Rps2-ps6 – RCG34378, isoform CRA_h, Rattus norvegicus

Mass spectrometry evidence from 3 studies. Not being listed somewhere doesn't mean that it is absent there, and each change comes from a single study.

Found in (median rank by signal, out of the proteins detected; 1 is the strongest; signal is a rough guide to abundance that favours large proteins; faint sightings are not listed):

- R28 cells — no. 140 of 4200 (1 study)
- periodontal ligament — no. 200 of 600 (1 study)
- Sertoli cells — no. 1800 of 4400 (1 study)
- spermatids — no. 1800 of 4200 (1 study)
- spermatocytes — no. 2100 of 4300 (1 study)